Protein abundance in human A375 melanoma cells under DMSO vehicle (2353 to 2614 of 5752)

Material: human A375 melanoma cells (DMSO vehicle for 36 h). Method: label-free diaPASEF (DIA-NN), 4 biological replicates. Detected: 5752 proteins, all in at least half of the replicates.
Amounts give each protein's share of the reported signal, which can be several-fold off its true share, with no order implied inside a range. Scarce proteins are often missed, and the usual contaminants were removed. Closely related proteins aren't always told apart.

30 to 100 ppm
Acetoacetyl-CoA synthetase (AACS) [Q86V21]; ATP-binding cassette sub-family B member 10, mitochondrial (ABCB10) [Q9NRK6]; ATP-binding cassette sub-family F member 3 (ABCF3) [Q9NUQ8]; Abl interactor 1 (ABI1) [Q8IZP0]; Acetyl-CoA acetyltransferase, cytosolic (ACAT2) [Q9BWD1]; Adenosine kinase (ADK) [P55263]; Actin filament-associated protein 1 (AFAP1) [Q8N556]; A-kinase anchor protein 8-like (AKAP8L) [Q9ULX6].
Dolichyl-phosphate beta-glucosyltransferase (ALG5) [Q9Y673]; Angiomotin-like protein 1 (AMOTL1) [Q8IY63]; AP-2 complex subunit sigma (AP2S1) [P53680]; Methylthioribulose-1-phosphate dehydratase (APIP) [Q96GX9]; E3 ubiquitin-protein ligase ARIH2 (ARIH2) [O95376]; Armadillo-like helical domain-containing protein 3 (ARMH3) [Q5T2E6]; Argininosuccinate lyase (ASL) [P04424]; Plasma membrane calcium-transporting ATPase 4 (ATP2B4) [P23634].
V-type proton ATPase 116 kDa subunit a 1 (ATP6V0A1) [Q93050]; Branched-chain-amino-acid aminotransferase, mitochondrial (BCAT2) [O15382]; 2-oxoisovalerate dehydrogenase subunit beta, mitochondrial (BCKDHB) [P21953]; BH3-interacting domain death agonist (BID) [P55957]; Flavin reductase (NADPH) (BLVRB) [P30043]; Nucleosome-remodeling factor subunit BPTF (BPTF) [Q12830]; Chromobox protein homolog 8 (CBX8) [Q9HC52]; Coiled-coil domain-containing protein 12 (CCDC12) [Q8WUD4].
Coiled-coil domain-containing protein 137 (CCDC137) [Q6PK04]; Mitochondrial potassium channel (CCDC51) [Q96ER9]; Cyclin-K (CCNK) [O75909]; CD81 antigen (CD81) [P60033]; Cell division cycle protein 23 homolog (CDC23) [Q9UJX2]; Serine/threonine-protein kinase MRCK alpha (CDC42BPA) [Q5VT25]; CDK5 regulatory subunit-associated protein 3 (CDK5RAP3) [Q96JB5]; Centromere protein F (CENPF) [P49454].
Charged multivesicular body protein 2a (CHMP2A) [O43633]; Charged multivesicular body protein 6 (CHMP6) [Q96FZ7]; Probable cytosolic iron-sulfur protein assembly protein CIAO1 (CIAO1) [O76071]; Cytosolic iron-sulfur assembly component 2B (CIAO2B) [Q9Y3D0]; Protein CMSS1 (CMSS1) [Q9BQ75]; Cap-specific mRNA (nucleoside-2'-O-)-methyltransferase 1 (CMTR1) [Q8N1G2]; Copine-8 (CPNE8) [Q86YQ8]; Cleavage and polyadenylation specificity factor subunit 2 (CPSF2) [Q9P2I0].
Cystathionine gamma-lyase (CTH) [P32929]; RNA polymerase-associated protein CTR9 homolog (CTR9) [Q6PD62]; Lysosomal protective protein (CTSA) [P10619]; Dipeptidyl peptidase 1 (CTSC) [P53634]; CTTNBP2 N-terminal-like protein (CTTNBP2NL) [Q9P2B4]; Cullin-4B (CUL4B) [Q13620]; CXXC motif containing zinc binding protein (CZIB) [Q9NWV4]; DDB1- and CUL4-associated factor 13 (DCAF13) [Q9NV06].
Deoxycytidylate deaminase (DCTD) [P32321]; Dynactin subunit 4 (DCTN4) [Q9UJW0]; DET1- and DDB1-associated protein 1 (DDA1) [Q9BW61]; Protein DDI1 homolog 2 (DDI2) [Q5TDH0]; Probable ATP-dependent RNA helicase DDX49 (DDX49) [Q9Y6V7]; Dihydroorotate dehydrogenase (quinone), mitochondrial (DHODH) [Q02127]; Deoxyhypusine synthase (DHPS) [P49366]; Pre-mRNA-splicing factor ATP-dependent RNA helicase PRP16 (DHX38) [Q92620].
DnaJ homolog subfamily C member 21 (DNAJC21) [Q5F1R6]; Aspartyl aminopeptidase (DNPEP) [Q9ULA0]; Zinc finger protein ubi-d4 (DPF2) [Q92785]; Dr1-associated corepressor (DRAP1) [Q14919]; Enhancer of mRNA-decapping protein 3 (EDC3) [Q96F86]; Early endosome antigen 1 (EEA1) [Q15075]; Eukaryotic translation initiation factor 4E type 2 (EIF4E2) [O60573]; Eukaryotic translation initiation factor 4 gamma 3 (EIF4G3) [A0A0U1RQK7].
EARP and GARP complex-interacting protein 1 (EIPR1) [Q53HC9]; Elongator complex protein 1 (ELP1) [O95163]; ER membrane protein complex subunit 2 (EMC2) [Q15006]; Echinoderm microtubule-associated protein-like 4 (EML4) [Q9HC35]; Gamma-enolase (ENO2) [P09104]; Ephrin type-A receptor 2 (EPHA2) [P29317]; Endoplasmic reticulum-Golgi intermediate compartment protein 1 (ERGIC1) [Q969X5]; 3'-5' exoribonuclease 1 (ERI1) [Q8IV48].
Endogenous retrovirus group K3 member 1 (ERVK3-1) [B3KNS4]; Electron transfer flavoprotein-ubiquinone oxidoreductase, mitochondrial (ETFDH) [Q16134]; Exosome complex component RRP46 (EXOSC5) [Q9NQT4]; F-box/LRR-repeat protein 6 (FBXL6) [Q8N531]; F-box/WD repeat-containing protein 9 (FBXW9) [Q5XUX1]; Fermitin family homolog 2 (FERMT2) [Q96AC1]; Fibronectin type III domain-containing protein 3B (FNDC3B) [Q53EP0]; Large ribosomal subunit protein mL64 (GADD45GIP1) [Q8TAE8].
Galactokinase (GALK1) [P51570]; Guanylate-binding protein 2 (GBP2) [P32456]; Guanine deaminase (GDA) [Q9Y2T3]; Golgi to ER traffic protein 4 homolog (GET4) [Q7L5D6]; GRB10-interacting GYF protein 2 (GIGYF2) [Q6Y7W6]; ARF GTPase-activating protein GIT1 (GIT1) [Q9Y2X7]; Beta-galactosidase (GLB1) [P16278]; Guanine nucleotide-binding protein G(i) subunit alpha-3 (GNAI3) [P08754].
Guanine nucleotide-binding protein G(q) subunit alpha (GNAQ) [P50148]; Guanine nucleotide-binding protein-like 1 (GNL1) [P36915]; N-acetylglucosamine-6-sulfatase (GNS) [P15586]; Golgin subfamily A member 4 (GOLGA4) [Q13439]; Golgi membrane protein 1 (GOLM1) [Q8NBJ4]; Protein GOLM2 (GOLM2) [Q6P4E1]; Gephyrin (GPHN) [Q9NQX3]; Glycogen synthase kinase-3 beta (GSK3B) [P49841].
Glutathione S-transferase Mu 3 (GSTM3) [P21266]; General transcription factor 3C polypeptide 2 (GTF3C2) [Q8WUA4]; General transcription factor 3C polypeptide 3 (GTF3C3) [Q9Y5Q9]; HCLS1-associated protein X-1 (HAX1) [O00165]; Lymphoid-specific helicase (HELLS) [Q9NRZ9]; 3-hydroxyisobutyryl-CoA hydrolase, mitochondrial (HIBCH) [Q6NVY1]; Adenosine 5'-monophosphoramidase HINT2 (HINT2) [Q9BX68]; Porphobilinogen deaminase (HMBS) [P08397].
HCLS1-binding protein 3 (HS1BP3) [Q53T59]; Intercellular adhesion molecule 1 (ICAM1) [P05362]; Isopentenyl-diphosphate Delta-isomerase 1 (IDI1) [Q13907]; Interferon-induced protein with tetratricopeptide repeats 5 (IFIT5) [Q13325]; Immunoglobulin-binding protein 1 (IGBP1) [P78318]; Importin-11 (IPO11) [Q9UI26]; Interferon regulatory factor 3 (IRF3) [Q14653]; Insulin receptor substrate 2 (IRS2) [Q9Y4H2].
Isochorismatase domain-containing protein 2 (ISOC2) [Q96AB3]; Pre-mRNA-splicing factor ISY1 homolog (ISY1) [Q9ULR0]; Integrin alpha-V (ITGAV) [P06756]; BTB/POZ domain-containing protein KCTD3 (KCTD3) [Q9Y597]; Lysine-specific histone demethylase 1A (KDM1A) [O60341]; Alpha-ketoglutarate dehydrogenase component 4 (KGD4) [P82909]; Kinesin-like protein KIF11 (KIF11) [P52732]; Kinesin-like protein KIF16B (KIF16B) [Q96L93].
Keratin, type II cytoskeletal 8 (KRT8) [P05787]; L-2-hydroxyglutarate dehydrogenase, mitochondrial (L2HGDH) [Q9H9P8]; Ragulator complex protein LAMTOR2 (LAMTOR2) [Q9Y2Q5]; LEM domain-containing protein 2 (LEMD2) [Q8NC56]; Leukocyte receptor cluster member 1 (LENG1) [Q96BZ8]; DNA ligase 1 (LIG1) [P18858]; Protein lin-7 homolog C (LIN7C) [Q9NUP9]; Lysophospholipid acyltransferase 5 (LPCAT3) [Q6P1A2].
Alpha-2-macroglobulin receptor-associated protein (LRPAP1) [P30533]; Leucine zipper protein 1 (LUZP1) [Q86V48]; Protein LZIC (LZIC) [Q8WZA0]; Leucine zipper transcription factor-like protein 1 (LZTFL1) [Q9NQ48]; Melanoma-associated antigen D2 (MAGED2) [Q9UNF1]; m-AAA protease-interacting protein 1, mitochondrial (MAIP1) [Q8WWC4]; Microtubule-associated protein 1S (MAP1S) [Q66K74]; Midasin (MDN1) [Q9NU22].
N(6)-adenosine-methyltransferase catalytic subunit METTL3 (METTL3) [Q86U44]; Ubiquitin carboxyl-terminal hydrolase MINDY-3 (MINDY3) [Q9H8M7]; Corrinoid adenosyltransferase MMAB (MMAB) [Q96EY8]; CDK-activating kinase assembly factor MAT1 (MNAT1) [P51948]; Adenylyltransferase and sulfurtransferase MOCS3 (MOCS3) [O95396]; Double-strand break repair protein MRE11 (MRE11) [P49959]; rRNA methyltransferase 1, mitochondrial (MRM1) [Q6IN84]; Large ribosomal subunit protein uL13m (MRPL13) [Q9BYD1].
Large ribosomal subunit protein uL24m (MRPL24) [Q96A35]; Large ribosomal subunit protein mL38 (MRPL38) [Q96DV4]; Large ribosomal subunit protein mL46 (MRPL46) [Q9H2W6]; Small ribosomal subunit protein uS11m (MRPS11) [P82912]; Large ribosomal subunit protein mL66 (MRPS18A) [Q9NVS2]; Small ribosomal subunit protein bS21m (MRPS21) [P82921]; Small ribosomal subunit protein mS33 (MRPS33) [Q9Y291]; RNA-binding protein Musashi homolog 2 (MSI2) [Q96DH6].
Myeloid-associated differentiation marker (MYADM) [Q96S97]; Myosin-14 (MYH14) [Q7Z406]; SH2/SH3 adapter protein NCK1 (NCK1) [P16333]; NADH dehydrogenase [ubiquinone] 1 alpha subcomplex subunit 12 (NDUFA12) [Q9UI09]; NADH dehydrogenase [ubiquinone] 1 subunit C2 (NDUFC2) [O95298]; Negative elongation factor B (NELFB) [Q8WX92]; NFATC2-interacting protein (NFATC2IP) [Q8NCF5]; Cysteine desulfurase (NFS1) [Q9Y697].
Protein NipSnap homolog 3A (NIPSNAP3A) [Q9UFN0]; Polynucleotide 5'-hydroxyl-kinase NOL9 (NOL9) [Q5SY16]; GATOR1 complex protein NPRL3 (NPRL3) [Q12980]; Cytosolic purine 5'-nucleotidase (NT5C2) [P49902]; Diphosphoinositol polyphosphate phosphohydrolase 1 (NUDT3) [O95989]; Diphosphoinositol polyphosphate phosphohydrolase 2 (NUDT4) [Q9NZJ9]; Nucleoporin Nup37 (NUP37) [Q8NFH4]; Nuclear pore complex protein Nup85 (NUP85) [Q9BW27].
Prolyl 3-hydroxylase OGFOD1 (OGFOD1) [Q8N543]; Oxysterol-binding protein-related protein 9 (OSBPL9) [Q96SU4]; Dual specificity calcium/calmodulin-dependent 3',5'-cyclic nucleotide phosphodiesterase 1C (PDE1C) [Q14123]; Pyridoxal kinase (PDXK) [O00764]; Peflin (PEF1) [Q9UBV8]; Pleckstrin homology-like domain family B member 2 (PHLDB2) [Q86SQ0]; Phosphatidylinositol 5-phosphate 4-kinase type-2 gamma (PIP4K2C) [Q8TBX8]; Serine/threonine-protein kinase N2 (PKN2) [Q16513].
Procollagen-lysine,2-oxoglutarate 5-dioxygenase 2 (PLOD2) [O00469]; Patatin-like phospholipase domain-containing protein 6 (PNPLA6) [Q8IY17]; Pyridoxine-5'-phosphate oxidase (PNPO) [Q9NVS9]; DNA polymerase delta catalytic subunit (POLD1) [P28340]; DNA-directed RNA polymerase I subunit RPA1 (POLR1A) [O95602]; DNA-directed RNA polymerase I subunit RPA2 (POLR1B) [Q9H9Y6]; DNA-directed RNA polymerase II subunit RPB4 (POLR2D) [O15514]; Protein phosphatase 1F (PPM1F) [P49593].
Serine/threonine-protein phosphatase 2A 56 kDa regulatory subunit gamma isoform (PPP2R5C) [Q13362]; Serine/threonine-protein phosphatase 2A 56 kDa regulatory subunit delta isoform (PPP2R5D) [Q14738]; Serine/threonine-protein phosphatase 4 regulatory subunit 2 (PPP4R2) [Q9NY27]; Serine/threonine-protein phosphatase 4 regulatory subunit 3A (PPP4R3A) [Q6IN85]; Peptidylprolyl isomerase domain and WD repeat-containing protein 1 (PPWD1) [Q96BP3]; 5'-AMP-activated protein kinase catalytic subunit alpha-1 (PRKAA1) [Q13131]; Pre-mRNA-splicing factor 38A (PRPF38A) [Q8NAV1]; Protein PRRC2A (PRRC2A) [P48634].
Proteasome activator complex subunit 4 (PSME4) [Q14997]; Polypyrimidine tract-binding protein 3 (PTBP3) [O95758]; Rab GTPase-binding effector protein 1 (RABEP1) [Q15276]; Geranylgeranyl transferase type-2 subunit beta (RABGGTB) [P53611]; Retinoblastoma-binding protein 5 (RBBP5) [Q15291]; RNA-binding protein 34 (RBM34) [P42696]; Retinol dehydrogenase 11 (RDH11) [Q8TC12]; Transcription factor p65 (RELA) [Q04206].
Regulator of G-protein signaling 10 (RGS10) [O43665]; Rho-related GTP-binding protein RhoG (RHOG) [P84095]; E3 ubiquitin-protein ligase BRE1B (RNF40) [O75150]; Ribose-5-phosphate isomerase (RPIA) [P49247]; Ribonuclease P protein subunit p30 (RPP30) [P78346]; Ras-related GTP-binding protein A (RRAGA) [Q7L523]; Sacsin (SACS) [Q9NZJ4]; Deoxynucleoside triphosphate triphosphohydrolase SAMHD1 (SAMHD1) [Q9Y3Z3].
Small COPII coat GTPase SAR1B (SAR1B) [Q9Y6B6]; Protein strawberry notch homolog 1 (SBNO1) [A3KN83]; Saccharopine dehydrogenase-like oxidoreductase (SCCPDH) [Q8NBX0]; Sec1 family domain-containing protein 1 (SCFD1) [Q8WVM8]; Protein scribble homolog (SCRIB) [Q14160]; N-terminal kinase-like protein (SCYL1) [Q96KG9]; Protein transport protein Sec24A (SEC24A) [O95486]; Selenoprotein H (SELENOH) [Q8IZQ5].
Adapter SH3BGRL (SH3BGRL) [O75368]; SWI/SNF-related matrix-associated actin-dependent regulator of chromatin subfamily D member 2 (SMARCD2) [Q92925]; Vacuolar-sorting protein SNF8 (SNF8) [Q96H20]; Snurportin-1 (SNUPN) [O95149]; Sorting nexin-6 (SNX6) [Q9UNH7]; Spartin (SPART) [Q8N0X7]; Signal transducing adapter molecule 2 (STAM2) [O75886]; Signal transducer and activator of transcription 3 (STAT3) [P40763].
Synapse-associated protein 1 (SYAP1) [Q96A49]; Symplekin (SYMPK) [Q92797]; TBC1 domain family member 13 (TBC1D13) [Q9NVG8]; TBC1 domain family member 17 (TBC1D17) [Q9HA65]; Tubulin-specific chaperone D (TBCD) [Q9BTW9]; Serine/threonine-protein kinase TBK1 (TBK1) [Q9UHD2]; TATA-box-binding protein (TBP) [P20226]; Telomere length regulation protein TEL2 homolog (TELO2) [Q9Y4R8].
Transcription factor AP-2 gamma (TFAP2C) [Q92754]; Trans-Golgi network integral membrane protein 2 (TGOLN2) [O43493]; THO complex subunit 1 (THOC1) [Q96FV9]; THO complex subunit 6 (THOC6) [Q86W42]; THO complex subunit 7 (THOC7) [Q6I9Y2]; Putative divalent cation/proton antiporter TMEM165 (TMEM165) [Q9HC07]; Cell cycle control protein 50A (TMEM30A) [Q9NV96]; Protein O-mannosyl-transferase TMTC3 (TMTC3) [Q6ZXV5].
DNA topoisomerase I, mitochondrial (TOP1MT) [Q969P6]; Quinone oxidoreductase PIG3 (TP53I3) [Q53FA7]; Telomerase RNA component interacting RNase (TRIR) [Q9BQ61]; CCA tRNA nucleotidyltransferase 1, mitochondrial (TRNT1) [Q96Q11]; Transcription termination factor 1 (TTF1) [Q15361]; TELO2-interacting protein 2 (TTI2) [Q6NXR4]; Gamma-tubulin complex component 3 (TUBGCP3) [Q96CW5]; Terminal uridylyltransferase 7 (TUT7) [Q5VYS8].
Gamma-taxilin (TXLNG) [Q9NUQ3]; UBX domain-containing protein 4 (UBXN4) [Q92575]; Ubiquinol-cytochrome c reductase complex assembly factor 2 (UQCC2) [Q9BRT2]; U3 small nucleolar RNA-associated protein 25 homolog (UTP25) [Q68CQ4]; Utrophin (UTRN) [P46939]; Vacuolar protein-sorting-associated protein 25 (VPS25) [Q9BRG1]; Vacuolar protein sorting-associated protein 26B (VPS26B) [Q4G0F5]; Serine/threonine-protein kinase VRK1 (VRK1) [Q99986].
WD repeat-containing protein 26 (WDR26) [A0A499FIZ0]; tRNA (34-2'-O)-methyltransferase regulator WDR6 (WDR6) [Q9NNW5]; Serine/threonine-protein kinase WNK1 (WNK1) [Q9H4A3]; Exportin-4 (XPO4) [Q9C0E2]; MYND-type zinc finger-containing chromatin reader ZMYND8 (ZMYND8) [Q9ULU4]; Zinc finger protein 346 (ZNF346) [Q9UL40].